Title: PI 16:0_20:1

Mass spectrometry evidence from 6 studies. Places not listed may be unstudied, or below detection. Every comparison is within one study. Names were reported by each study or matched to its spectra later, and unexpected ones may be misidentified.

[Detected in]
- basal ganglia (Mus musculus) — 2 studies
- cerebellum (Mus musculus) — 2 studies
- cerebral cortex (Mus musculus) — 2 studies
- hypothalamus (Mus musculus) — 2 studies
- medulla (Mus musculus) — 2 studies
- midbrain (Mus musculus) — 2 studies
- olfactory bulb (Mus musculus) — 2 studies
- pons (Mus musculus) — 2 studies
- thalamus (Mus musculus) — 2 studies
- tongue (Homo sapiens) — 1 study
- testis (Mus musculus) — 1 study
- hippocampus (Mus musculus) — 1 study
- spleen (Myotis lucifugus) — 1 study
- spleen (Myotis lucifugus with Pseudogymnoascus destructans) — 1 study
- white adipose tissue (Myotis lucifugus) — 1 study

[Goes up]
- cerebellum of male and female C57BL/6NCrl mice; 16 weeks vs 3 weeks old: 3.7-fold (n=16)
- cerebral cortex of male and female C57BL/6NCrl mice; 16 weeks vs 3 weeks old: 3.8-fold (n=16)
- testis of 8-10 week old male C57BL/6J mice; Fads2 knockout vs wild type: 7-fold (n=3)